Filamin C (FLNC), Sus scrofa

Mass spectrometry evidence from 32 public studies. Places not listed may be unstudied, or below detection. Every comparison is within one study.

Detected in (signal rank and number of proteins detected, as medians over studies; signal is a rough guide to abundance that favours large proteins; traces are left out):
  left ventricle | #21 of 5000 (1 study)
  left atrium | #24 of 5200 (1 study)
  right ventricle | #25 of 5000 (1 study)
  anterior pituitary cells | #38 of 6400 (1 study)
  right atrium | #41 of 5200 (1 study)
  heart | #22 of 1400 (1 study)
  vocal fold | #28 of 1600 (1 study)
  longissimus dorsi muscle | #56 of 5100 (1 study)
  heart | #50 of 2400 (1 study)
  skeletal muscle | #48 of 1900 (2 studies, 33 to 63)
  small intestine submucosa | #53 of 1300 (1 study)
  artery | #69 of 2100 (1 study)
  heart left ventricle | #97 of 2400 (2 studies, 30 to 160)
  breast | #97 of 2200 (1 study)
  fermented sausage (Sus scrofa with Lactococcus lactis) | #120 of 1900 (1 study)
  skeletal muscle | #79 of 780 (1 study)
  lung lower lobe | #210 of 3200 (1 study)
  lung upper lobe | #210 of 2900 (1 study)
  peripheral blood mononuclear cells | #220 of 2800 (1 study)
  pancreatic ductal organoids | #470 of 8300 (1 study)
  endometrium | #370 of 5100 (1 study)
  airway leukocytes | #310 of 2400 (1 study)
  stomach pylorus | #370 of 3000 (1 study)
  lung | #660 of 4200 (2 studies, 600 to 720)
  jejunum (Sus scrofa domesticus with Porcine epidemic diarrhea virus) | #390 of 1300 (1 study)
  lung | #790 of 4600 (1 study)
  jejunum | #450 of 1300 (1 study)
  distal colon | #710 of 3200 (1 study)
  caudate nucleus | #930 of 5100 (1 study)
  glomerulus | #500 of 1400 (1 study)
  granulosa cells | #1000 of 3700 (2 studies, 650 to 1400)
  proximal colon | #1100 of 3500 (1 study)
  cecum | #1200 of 3500 (1 study)
  ileum | #1300 of 3300 (1 study)
  duodenum | #1600 of 3500 (1 study)
  cerebral cortex | #2000 of 4600 (1 study)
  pancreas | #2700 of 6500 (2 studies, 2200 to 3200)
  jejunum | #2000 of 3500 (1 study)
  liver | #2600 of 5600 (1 study)
  kidney | #2200 of 3300 (1 study)
  pituitary gland | #3300 of 6400 (1 study)

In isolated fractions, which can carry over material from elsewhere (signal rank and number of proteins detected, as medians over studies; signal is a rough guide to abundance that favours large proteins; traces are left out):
  stomach, extracellular matrix | #24 of 560 (1 study)
  heart, extracellular matrix | #38 of 530 (1 study)
  stomach, decellularized extracellular matrix | #44 of 310 (1 study)
  artery, decellularized extracellular matrix | #130 of 2400 (1 study)
  breast, decellularized extracellular matrix | #170 of 1300 (1 study)

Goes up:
  6 months vs 0 months old, large-body Lijiang pigs [longissimus dorsi muscle of large-body Lijiang pigs]: 2× (n=3)
  6 months vs 0 months old, small-body Lijiang pigs [longissimus dorsi muscle of small-body Lijiang pigs]: 1.6× (n=3)